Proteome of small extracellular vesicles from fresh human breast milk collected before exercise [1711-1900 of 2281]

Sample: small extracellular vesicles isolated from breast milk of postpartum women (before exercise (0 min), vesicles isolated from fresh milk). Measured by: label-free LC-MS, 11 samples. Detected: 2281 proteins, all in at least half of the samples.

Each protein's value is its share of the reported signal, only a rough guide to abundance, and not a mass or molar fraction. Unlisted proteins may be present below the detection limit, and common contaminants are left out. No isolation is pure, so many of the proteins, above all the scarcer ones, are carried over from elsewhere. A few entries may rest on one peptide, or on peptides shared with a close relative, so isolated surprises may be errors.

Synaptogyrin-2 (SYNGR2) [O43760]: 3.4 ppm, usual location: cytoplasmic vesicle membrane and cytoplasmic vesicle; DCN1-like protein 1 (DCUN1D1) [Q96GG9]: 3.4 ppm, usual location: nucleus and cytoplasm; Stanniocalcin-1 (STC1) [P52823]: 3.4 ppm, usual location: secreted; Protein canopy homolog 2 (CNPY2) [Q9Y2B0]: 3.4 ppm, usual location: endoplasmic reticulum; Rho-associated protein kinase 2 (ROCK2) [O75116]: 3.4 ppm, usual location: cytoplasm and cell membrane; Deoxycytidylate deaminase (DCTD) [P32321]: 3.4 ppm; Rho guanine nucleotide exchange factor 7 (ARHGEF7) [Q14155]: 3.4 ppm, usual location: cell junction and focal adhesion; Gamma-adducin (ADD3) [Q9UEY8]: 3.3 ppm, usual location: cytoplasm and cytoskeleton; AP-1 complex subunit mu-1 (AP1M1) [Q9BXS5]: 3.3 ppm, usual location: Golgi and cytoplasmic vesicle; V-type proton ATPase 116 kDa subunit a 1 (ATP6V0A1) [Q93050]: 3.3 ppm, usual location: cytoplasmic vesicle and clathrin-coated vesicle membrane.
AP-3 complex subunit delta-1 (AP3D1) [O14617]: 3.3 ppm, usual location: cytoplasm and Golgi; Immunoglobulin kappa variable 3-20 (IGKV3-20) [P01619]: 3.3 ppm, usual location: secreted and cell membrane; Maleylacetoacetate isomerase (GSTZ1) [O43708]: 3.3 ppm, usual location: cytoplasm; Vacuolar protein sorting-associated protein 33B (VPS33B) [Q9H267]: 3.3 ppm, usual location: late endosome membrane and lysosome; Dedicator of cytokinesis protein 7 (DOCK7) [Q96N67]: 3.3 ppm, usual location: cell projection and axon; TRPM8 channel-associated factor 2 (TCAF2) [A6NFQ2]: 3.3 ppm, usual location: cell membrane; ATP-dependent (S)-NAD(P)H-hydrate dehydratase (NAXD) [Q8IW45]: 3.3 ppm, usual location: mitochondrion; Serine/threonine-protein kinase ULK3 (ULK3) [Q6PHR2]: 3.2 ppm, usual location: cytoplasm; Thymosin beta-4 (TMSB4X) [P62328]: 3.2 ppm, usual location: cytoplasm and cytoskeleton; Major prion protein (PRNP) [P04156]: 3.2 ppm, usual location: cell membrane and Golgi.
Kinectin (KTN1) [Q86UP2]: 3.2 ppm, usual location: endoplasmic reticulum; Heterogeneous nuclear ribonucleoprotein K (HNRNPK) [P61978]: 3.2 ppm, usual location: cytoplasm and nucleus; V-type proton ATPase subunit H (ATP6V1H) [Q9UI12]: 3.2 ppm, usual location: cytoplasmic vesicle and clathrin-coated vesicle membrane; Coatomer subunit zeta-1 (COPZ1) [P61923]: 3.2 ppm, usual location: cytoplasm and Golgi; DnaJ homolog subfamily C member 12 (DNAJC12) [Q9UKB3]: 3.2 ppm, usual location: cytoplasm; Oxysterol-binding protein-related protein 1 (OSBPL1A) [Q9BXW6]: 3.2 ppm, usual location: late endosome; V-type proton ATPase 116 kDa subunit a 3 (TCIRG1) [Q13488]: 3.1 ppm, usual location: membrane; Polypeptide N-acetylgalactosaminyltransferase 2 (GALNT2) [Q10471]: 3.1 ppm, usual location: Golgi and secreted; Phosphatidylinositol 4-phosphate 3-kinase C2 domain-containing subunit alpha (PIK3C2A) [O00443]: 3.1 ppm, usual location: cell membrane and cytoplasmic vesicle; Adhesion G-protein coupled receptor G2 (ADGRG2) [Q8IZP9]: 3.1 ppm, usual location: apical cell membrane.
Plakophilin-2 (PKP2) [Q99959]: 3.1 ppm, usual location: nucleus and cell junction; V-type proton ATPase subunit C 1 (ATP6V1C1) [P21283]: 3.1 ppm, usual location: cytoplasmic vesicle and secretory vesicle; Exportin-2 (CSE1L) [P55060]: 3.1 ppm, usual location: cytoplasm and nucleus; Galactoside alpha-(1,2)-fucosyltransferase 2 (FUT2) [Q10981]: 3.1 ppm, usual location: Golgi; Superkiller complex protein 3 (SKIC3) [Q6PGP7]: 3.1 ppm, usual location: cytoplasm and nucleus; Ubiquitin-like-conjugating enzyme ATG3 (ATG3) [Q9NT62]: 3.1 ppm, usual location: cytoplasm; SHC-transforming protein 1 (SHC1) [P29353]: 3.1 ppm, usual location: cytoplasm and cell junction; Golgi phosphoprotein 3 (GOLPH3) [Q9H4A6]: 3.1 ppm, usual location: Golgi and mitochondrion; Talin rod domain-containing protein 1 (TLNRD1) [Q9H1K6]: 3.1 ppm; 26S proteasome non-ATPase regulatory subunit 4 (PSMD4) [P55036]: 3.1 ppm.
Mth938 domain-containing protein (AAMDC) [Q9H7C9]: 3.1 ppm, usual location: cytoplasm; Sarcoplasmic/endoplasmic reticulum calcium ATPase 2 (ATP2A2) [P16615]: 3 ppm, usual location: endoplasmic reticulum and sarcoplasmic reticulum membrane; E3 UFM1-protein ligase 1 (UFL1) [O94874]: 3 ppm, usual location: endoplasmic reticulum and cytoplasm; Golgi-specific brefeldin A-resistance guanine nucleotide exchange factor 1 (GBF1) [Q92538]: 3 ppm, usual location: Golgi and endoplasmic reticulum; Methionine adenosyltransferase 2 subunit beta (MAT2B) [Q9NZL9]: 3 ppm; Zinc transporter SLC39A7 (SLC39A7) [Q92504]: 3 ppm, usual location: endoplasmic reticulum and Golgi; Rho GTPase-activating protein 10 (ARHGAP10) [A1A4S6]: 3 ppm, usual location: cytoplasm and perinuclear region; Ubiquitin carboxyl-terminal hydrolase MINDY-3 (MINDY3) [Q9H8M7]: 3 ppm, usual location: nucleus; Bis(5'-adenosyl)-triphosphatase ENPP4 (ENPP4) [Q9Y6X5]: 3 ppm, usual location: cell membrane; Galactocerebrosidase (GALC) [P54803]: 3 ppm, usual location: lysosome.
Potassium voltage-gated channel subfamily KQT member 1 (KCNQ1) [P51787]: 2.9 ppm, usual location: cell membrane and cytoplasmic vesicle membrane; Ras GTPase-activating protein-binding protein 1 (G3BP1) [Q13283]: 2.9 ppm, usual location: cytoplasm and cytosol; ATP-binding cassette sub-family F member 3 (ABCF3) [Q9NUQ8]: 2.9 ppm; AP-3 complex subunit mu-1 (AP3M1) [Q9Y2T2]: 2.9 ppm, usual location: Golgi and cytoplasmic vesicle membrane; Serum amyloid A-1 protein (SAA1) [P0DJI8]: 2.9 ppm, usual location: secreted; Protein phosphatase 1F (PPM1F) [P49593]: 2.9 ppm; Bifunctional peptidase and (3S)-lysyl hydroxylase JMJD7 (JMJD7) [P0C870]: 2.9 ppm, usual location: nucleus and cytoplasm; Zinc-alpha-2-glycoprotein (AZGP1) [P25311]: 2.9 ppm, usual location: secreted; Rho GTPase-activating protein 26 (ARHGAP26) [Q9UNA1]: 2.9 ppm, usual location: endosome membrane and cytoplasm; Immunoglobulin heavy variable 3-7 (IGHV3-7) [P01780]: 2.9 ppm, usual location: secreted and cell membrane.
Transducin beta-like protein 2 (TBL2) [Q9Y4P3]: 2.9 ppm; Vacuolar protein sorting-associated protein 37C (VPS37C) [A5D8V6]: 2.9 ppm, usual location: late endosome membrane; Tectonin beta-propeller repeat-containing protein 1 (TECPR1) [Q7Z6L1]: 2.9 ppm, usual location: cytoplasmic vesicle and autophagosome membrane; Serine/threonine-protein kinase 38 (STK38) [Q15208]: 2.9 ppm, usual location: nucleus and cytoplasm; Ribonuclease 4 (RNASE4) [P34096]: 2.9 ppm, usual location: secreted; Aldo-keto reductase family 1 member C2 (AKR1C2) [P52895]: 2.9 ppm, usual location: cytoplasm and cytosol; Glutathione hydrolase 5 proenzyme (GGT5) [P36269]: 2.8 ppm, usual location: membrane; Eukaryotic translation initiation factor 6 (EIF6) [P56537]: 2.8 ppm, usual location: cytoplasm and nucleus; Pleckstrin homology-like domain family A member 2 (PHLDA2) [Q53GA4]: 2.8 ppm, usual location: cytoplasm and membrane; Immunoglobulin heavy variable 3-74 (IGHV3-74) [A0A0B4J1X5]: 2.8 ppm, usual location: secreted and cell membrane.
Beta/gamma crystallin domain-containing protein 1 (CRYBG1) [Q9Y4K1]: 2.8 ppm; 26S proteasome non-ATPase regulatory subunit 8 (PSMD8) [P48556]: 2.8 ppm; Sorbitol dehydrogenase (SORD) [Q00796]: 2.8 ppm, usual location: mitochondrion and cell projection; Kininogen-1 (KNG1) [P01042]: 2.8 ppm, usual location: secreted and extracellular space; Dynein light chain 2, cytoplasmic (DYNLL2) [Q96FJ2]: 2.8 ppm, usual location: cytoplasm and cytoskeleton; Proton-coupled folate transporter (SLC46A1) [Q96NT5]: 2.8 ppm, usual location: cell membrane and apical cell membrane; NAD-dependent protein deacetylase sirtuin-2 (SIRT2) [Q8IXJ6]: 2.8 ppm, usual location: nucleus and cytoplasm; 5-oxoprolinase (OPLAH) [O14841]: 2.7 ppm, usual location: cytoplasm and cytosol; Small EDRK-rich factor 2 (SERF2) [P84101]: 2.7 ppm; GTP-binding protein Di-Ras2 (DIRAS2) [Q96HU8]: 2.7 ppm, usual location: cell membrane.
Solute carrier family 12 member 2 (SLC12A2) [P55011]: 2.7 ppm, usual location: basolateral cell membrane; Laminin subunit beta-2 (LAMB2) [P55268]: 2.7 ppm, usual location: secreted and extracellular space; Dyslexia-associated protein KIAA0319-like protein (KIAA0319L) [Q8IZA0]: 2.7 ppm, usual location: cytoplasmic granule membrane and Golgi; Xylulose kinase (XYLB) [O75191]: 2.7 ppm; Fibronectin (FN1) [P02751]: 2.7 ppm, usual location: secreted and extracellular space; Pyridoxine-5'-phosphate oxidase (PNPO) [Q9NVS9]: 2.7 ppm; Protein PRRC1 (PRRC1) [Q96M27]: 2.7 ppm, usual location: Golgi and cytoplasm; 1-phosphatidylinositol 4,5-bisphosphate phosphodiesterase delta-1 (PLCD1) [P51178]: 2.7 ppm; Serine incorporator 1 (SERINC1) [Q9NRX5]: 2.6 ppm, usual location: endoplasmic reticulum; Syndecan-4 (SDC4) [P31431]: 2.6 ppm, usual location: membrane and secreted.
Attractin (ATRN) [O75882]: 2.6 ppm, usual location: cell membrane and secreted; Cytosolic Fe-S cluster assembly factor NUBP2 (NUBP2) [Q9Y5Y2]: 2.6 ppm, usual location: nucleus and cytoplasm; Immunoglobulin kappa variable 4-1 (IGKV4-1) [P06312]: 2.6 ppm, usual location: secreted and cell membrane; Plasmolipin (PLLP) [Q9Y342]: 2.6 ppm, usual location: cell membrane and myelin membrane; Exocyst complex component 6 (EXOC6) [Q8TAG9]: 2.6 ppm, usual location: cytoplasm and perinuclear region; Tubulin--tyrosine ligase-like protein 12 (TTLL12) [Q14166]: 2.6 ppm, usual location: cytoplasm and midbody; COP9 signalosome complex subunit 5 (COPS5) [Q92905]: 2.6 ppm, usual location: cytoplasm and cytosol; Talin-2 (TLN2) [Q9Y4G6]: 2.6 ppm, usual location: cytoplasm and cell junction; Tyrosine-protein kinase CSK (CSK) [P41240]: 2.6 ppm, usual location: cytoplasm and cell membrane; Squalene synthase (FDFT1) [P37268]: 2.6 ppm, usual location: endoplasmic reticulum.
Thiamine pyrophosphokinase 1 (TPK1) [Q9H3S4]: 2.6 ppm; Cytochrome b5 type B (CYB5B) [O43169]: 2.5 ppm, usual location: mitochondrion; Plasma alpha-L-fucosidase (FUCA2) [Q9BTY2]: 2.5 ppm, usual location: secreted; Semaphorin-3G (SEMA3G) [Q9NS98]: 2.5 ppm, usual location: secreted; Non-selective voltage-gated ion channel VDAC1 (VDAC1) [P21796]: 2.5 ppm, usual location: mitochondrion and cell membrane; RAB11-binding protein RELCH (RELCH) [Q9P260]: 2.5 ppm, usual location: recycling endosome and Golgi; Homogentisate 1,2-dioxygenase (HGD) [Q93099]: 2.5 ppm; Carboxy-terminal domain RNA polymerase II polypeptide A small phosphatase 1 (CTDSP1) [Q9GZU7]: 2.5 ppm, usual location: nucleus; Ras-related C3 botulinum toxin substrate 3 (RAC3) [P60763]: 2.5 ppm, usual location: cytoplasm and endomembrane system; Ral guanine nucleotide dissociation stimulator (RALGDS) [Q12967]: 2.5 ppm, usual location: cytoplasm and nucleus.
Microtubule-associated protein RP/EB family member 2 (MAPRE2) [Q15555]: 2.5 ppm, usual location: cytoplasm and cytoskeleton; Deaminated glutathione amidase (NIT1) [Q86X76]: 2.5 ppm, usual location: mitochondrion and cytoplasm; Phosphatidylinositol 5-phosphate 4-kinase type-2 alpha (PIP4K2A) [P48426]: 2.5 ppm, usual location: cell membrane and nucleus; Anamorsin (CIAPIN1) [Q6FI81]: 2.5 ppm, usual location: cytoplasm and nucleus; Very long chain fatty acid elongase 1 (ELOVL1) [Q9BW60]: 2.5 ppm, usual location: endoplasmic reticulum; Protein GPR107 (GPR107) [Q5VW38]: 2.5 ppm, usual location: cell membrane and Golgi; Metalloproteinase inhibitor 3 (TIMP3) [P35625]: 2.4 ppm, usual location: secreted and extracellular space; C1GALT1-specific chaperone 1 (C1GALT1C1) [Q96EU7]: 2.4 ppm, usual location: membrane; Ubiquitin-conjugating enzyme E2 Z (UBE2Z) [Q9H832]: 2.4 ppm, usual location: cytoplasm and nucleus; ATPase GET3 (GET3) [O43681]: 2.4 ppm, usual location: cytoplasm and endoplasmic reticulum.
N-alpha-acetyltransferase 50 (NAA50) [Q9GZZ1]: 2.4 ppm, usual location: cytoplasm and nucleus; 26S proteasome non-ATPase regulatory subunit 13 (PSMD13) [Q9UNM6]: 2.4 ppm; Palmitoyltransferase ZDHHC2 (ZDHHC2) [Q9UIJ5]: 2.4 ppm, usual location: postsynaptic density and postsynaptic recycling endosome membrane; Signal recognition particle 19 kDa protein (SRP19) [P09132]: 2.4 ppm, usual location: cytoplasm and nucleus; ADP-ribosylation factor-like protein 6-interacting protein 1 (ARL6IP1) [Q15041]: 2.4 ppm, usual location: endomembrane system and endoplasmic reticulum; 17-beta-hydroxysteroid dehydrogenase type 2 (HSD17B2) [P37059]: 2.4 ppm, usual location: endoplasmic reticulum; Capping protein-inhibiting regulator of actin dynamics (CRACD) [Q6ZU35]: 2.4 ppm, usual location: cytoplasm and cytosol; 4-galactosyl-N-acetylglucosaminide 3-alpha-L-fucosyltransferase FUT5 (FUT5) [Q11128]: 2.4 ppm, usual location: Golgi; Signal recognition particle receptor subunit beta (SRPRB) [Q9Y5M8]: 2.4 ppm, usual location: endoplasmic reticulum; Oxysterol-binding protein-related protein 2 (OSBPL2) [Q9H1P3]: 2.4 ppm, usual location: cytoplasm and cytosol.
N-alpha-acetyltransferase 15, NatA auxiliary subunit (NAA15) [Q9BXJ9]: 2.4 ppm, usual location: cytoplasm and nucleus; Eukaryotic translation initiation factor 3 subunit M (EIF3M) [Q7L2H7]: 2.4 ppm, usual location: cytoplasm; N-alpha-acetyltransferase 10 (NAA10) [P41227]: 2.4 ppm, usual location: cytoplasm and nucleus; Pseudokinase FAM20A (FAM20A) [Q96MK3]: 2.4 ppm, usual location: secreted and Golgi; Deoxyribose-phosphate aldolase (DERA) [Q9Y315]: 2.4 ppm, usual location: cytoplasm and cytoplasmic granule; Kynurenine formamidase (AFMID) [Q63HM1]: 2.4 ppm, usual location: cytoplasm and cytosol; Cysteine--tRNA ligase, cytoplasmic (CARS1) [P49589]: 2.3 ppm, usual location: cytoplasm; Fatty acid-binding protein 5 (FABP5) [Q01469]: 2.3 ppm, usual location: cytoplasm and nucleus; Peptidyl-prolyl cis-trans isomerase NIMA-interacting 1 (PIN1) [Q13526]: 2.3 ppm, usual location: nucleus and cytoplasm; Guanylate kinase (GUK1) [Q16774]: 2.3 ppm, usual location: photoreceptor inner segment and cytoplasm.
Serine/threonine-protein phosphatase PP1-gamma catalytic subunit (PPP1CC) [P36873]: 2.3 ppm, usual location: cytoplasm and nucleus; Voltage-gated hydrogen channel 1 (HVCN1) [Q96D96]: 2.3 ppm, usual location: cell membrane and apical cell membrane; Equilibrative nucleoside transporter 1 (SLC29A1) [Q99808]: 2.3 ppm, usual location: basolateral cell membrane and apical cell membrane; ATP-binding cassette sub-family D member 3 (ABCD3) [P28288]: 2.3 ppm, usual location: peroxisome; Immunoglobulin kappa variable 2-30 (IGKV2-30) [P06310]: 2.3 ppm, usual location: secreted and cell membrane; Cerebral cavernous malformations 2 protein (CCM2) [Q9BSQ5]: 2.3 ppm, usual location: cytoplasm; Aspartyl/asparaginyl beta-hydroxylase (ASPH) [Q12797]: 2.3 ppm, usual location: endoplasmic reticulum and sarcoplasmic reticulum membrane; Ubiquitin thioesterase otulin (OTULIN) [Q96BN8]: 2.3 ppm, usual location: cytoplasm; Ephrin type-B receptor 4 (EPHB4) [P54760]: 2.3 ppm, usual location: cell membrane; Mitochondrial enolase superfamily member 1 (ENOSF1) [Q7L5Y1]: 2.3 ppm, usual location: mitochondrion.
Phosphomevalonate kinase (PMVK) [Q15126]: 2.3 ppm, usual location: cytoplasm and cytosol; Polyadenylate-binding protein 4 (PABPC4) [Q13310]: 2.3 ppm, usual location: cytoplasm; ATP synthase F(1) complex subunit beta, mitochondrial (ATP5F1B) [P06576]: 2.2 ppm, usual location: mitochondrion; Zinc finger HIT domain-containing protein 1 (ZNHIT1) [O43257]: 2.2 ppm, usual location: nucleus; Leucine zipper protein 1 (LUZP1) [Q86V48]: 2.2 ppm, usual location: cytoplasm and cytoskeleton; Protein FAM98A (FAM98A) [Q8NCA5]: 2.2 ppm; Glucosamine-6-phosphate deaminase 1 (GNPDA1) [P46926]: 2.2 ppm, usual location: cytoplasm; Neutrophil defensin 1 (DEFA1) [P59665]: 2.2 ppm, usual location: secreted; Glutamate-rich protein 5 (ERICH5) [Q6P6B1]: 2.2 ppm; Multiple PDZ domain protein (MPDZ) [O75970]: 2.2 ppm, usual location: cell membrane and apical cell membrane.
Developmentally-regulated GTP-binding protein 2 (DRG2) [P55039]: 2.2 ppm, usual location: nucleus and cytoplasm; Histone H2A type 1 (H2AC11) [P0C0S8]: 2.2 ppm, usual location: nucleus and chromosome; Protein S100-B (S100B) [P04271]: 2.2 ppm, usual location: cytoplasm and nucleus; Secretory carrier-associated membrane protein 4 (SCAMP4) [Q969E2]: 2.2 ppm, usual location: membrane; E3 ubiquitin-protein ligase UBR4 (UBR4) [Q5T4S7]: 2.1 ppm, usual location: cytoplasm and cytoskeleton; Anoctamin-10 (ANO10) [Q9NW15]: 2.1 ppm, usual location: cell membrane; ELAV-like protein 1 (ELAVL1) [Q15717]: 2.1 ppm, usual location: cytoplasm and nucleus; Golgi-resident adenosine 3',5'-bisphosphate 3'-phosphatase (BPNT2) [Q9NX62]: 2.1 ppm, usual location: Golgi; Aspartoacylase (ASPA) [P45381]: 2.1 ppm, usual location: cytoplasm and nucleus; SH3 and cysteine-rich domain-containing protein 2 (STAC2) [Q6ZMT1]: 2.1 ppm, usual location: cytoplasm and cytosol.
Calcineurin subunit B type 1 (PPP3R1) [P63098]: 2.1 ppm, usual location: cytoplasm and cytosol; Pro-cathepsin H (CTSH) [P09668]: 2.1 ppm, usual location: lysosome; Complement factor H (CFH) [P08603]: 2.1 ppm, usual location: secreted; Ras-related protein Rab-23 (RAB23) [Q9ULC3]: 2.1 ppm, usual location: cell membrane and cytoplasm; Tight junction protein 1 (TJP1) [Q07157]: 2.1 ppm, usual location: cell membrane and cell junction; Matrix metalloproteinase-15 (MMP15) [P51511]: 2.1 ppm, usual location: membrane; Arylsulfatase A (ARSA) [P15289]: 2.1 ppm, usual location: endoplasmic reticulum and lysosome; Copper chaperone for superoxide dismutase (CCS) [O14618]: 2.1 ppm, usual location: cytoplasm; Cytoplasmic dynein 1 light intermediate chain 1 (DYNC1LI1) [Q9Y6G9]: 2.1 ppm, usual location: cytoplasm and chromosome; Peptidyl-prolyl cis-trans isomerase-like 1 (PPIL1) [Q9Y3C6]: 2.1 ppm, usual location: nucleus.
E3 ubiquitin-protein ligase RNF115 (RNF115) [Q9Y4L5]: 2 ppm, usual location: cytoplasm and nucleus; Serpin H1 (SERPINH1) [P50454]: 2 ppm, usual location: endoplasmic reticulum; ADP-ribosylation factor GTPase-activating protein 2 (ARFGAP2) [Q8N6H7]: 2 ppm, usual location: cytoplasm and Golgi; Vacuolar protein sorting-associated protein 26B (VPS26B) [Q4G0F5]: 2 ppm, usual location: cytoplasm and membrane; Cathepsin F (CTSF) [Q9UBX1]: 2 ppm, usual location: lysosome; Peptidyl-prolyl cis-trans isomerase FKBP11 (FKBP11) [Q9NYL4]: 2 ppm, usual location: membrane; Superkiller complex protein 8 (SKIC8) [Q9GZS3]: 2 ppm, usual location: nucleus and cytoplasm; AP-1 complex subunit sigma-1A (AP1S1) [P61966]: 2 ppm, usual location: Golgi and cytoplasmic vesicle membrane; UDP-GlcNAc:betaGal beta-1,3-N-acetylglucosaminyltransferase 9 (B3GNT9) [Q6UX72]: 2 ppm, usual location: Golgi; Histone H4 (H4C1) [P62805]: 2 ppm, usual location: nucleus and chromosome.